puf-3 – PUM-HD domain-containing protein in Caenorhabditis elegans [Q9U2G4]

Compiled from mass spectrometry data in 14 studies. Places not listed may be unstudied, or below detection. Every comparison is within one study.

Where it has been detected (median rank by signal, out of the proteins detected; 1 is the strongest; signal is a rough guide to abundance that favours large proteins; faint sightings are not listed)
germline — rank 480 of 720 (1 study)
gonad — rank 1100 of 2500 (1 study)
whole organism — rank 2000 of 4800 (4 studies, 1400 to 3300)
whole body — rank 2200 of 5100 (3 studies, 2100 to 2700)
whole animal — rank 2800 of 5000 (3 studies, 2100 to 3400)
young adult — rank 3100 of 5400 (1 study)

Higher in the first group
cisplatin (300 ug/ml, 6 h) vs untreated — 1-day-old adult Caenorhabditis elegans wild-type worms — 1.5x (n=4)

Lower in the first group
day 6 vs day 0, wild type — insoluble protein aggregates from Caenorhabditis elegans — quantified only in wt D0 (n=3)
tif-1A RNAi vs control RNAi at adult day 12 — whole adult Caenorhabditis elegans worms fed E. coli HT115 — 2.2x (n=5)
ncl-1 RNAi vs control RNAi at adult day 2 — whole adult Caenorhabditis elegans worms fed E. coli HT115 — 1.6x (n=5)
adult day 12 vs adult day 2, both control RNAi — whole adult Caenorhabditis elegans worms fed E. coli HT115 — 2.5x (n=5)
metformin (100 mM) vs untreated, in wild-type worms — whole wild-type Caenorhabditis elegans worms grown on E. coli — 1.9x (n=3)

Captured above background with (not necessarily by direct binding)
UV-crosslinked vs non-crosslinked oligo(dT) capture, wild type — oligo(dT) pull-downs from young adult wild-type Caenorhabditis elegans worms — 410x (n=2)
UV-crosslinked vs non-crosslinked oligo(dT) capture, vhl-1(ok161) mutant — oligo(dT) pull-downs from young adult vhl-1(ok161) mutant Caenorhabditis elegans worms — 33x (n=2)

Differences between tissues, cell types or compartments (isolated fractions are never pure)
gonad vs intestine, tissue pooled from five worms — Caenorhabditis elegans — 34x higher (n=4)